## Oit3 (Oncoprotein-induced transcript 3 protein), Mus musculus

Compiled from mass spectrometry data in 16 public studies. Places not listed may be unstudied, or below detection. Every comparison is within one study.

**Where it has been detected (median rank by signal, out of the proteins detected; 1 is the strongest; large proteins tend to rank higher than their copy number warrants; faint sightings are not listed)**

• liver endothelial cells — rank 670 of 4100 (1 study)
• blood myeloid cells — rank 1300 of 6000 (1 study)
• blood plasma — rank 560 of 1100 (3 studies, 540 to 760)
• liver sinusoidal endothelial cells — rank 1900 of 6500 (1 study)
• glomerulus — rank 2300 of 5000 (2 studies, 2100 to 2600)
• liver — rank 4700 of 7500 (4 studies, 2100 to 5700)
• embryonic fibroblasts — rank 5400 of 8800 (1 study)
• kidney glomerulus — rank 5800 of 8800 (1 study)

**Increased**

• anti-THSD7A IgG vs control IgG, in wild-type mice, in isolated glomeruli of mice: 1.7-fold (n=7)
• high-fat diet vs normal chow diet, in liver of mice: 1.6-fold (n=8)

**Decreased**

• CD3/CD28 activation for 24 h vs non-stimulated, empty vector, in primary CD4+ T cells from mice transduced with an empty vector: 1.6-fold (n=4)
• 24 h 2D culture of primary hepatocytes vs whole liver, in primary hepatocytes isolated from liver of adult male C57BL/6NTac mice and 2D-cultured vs liver of adult male C57BL/6NTac mice: quantified only in Liver (n=8)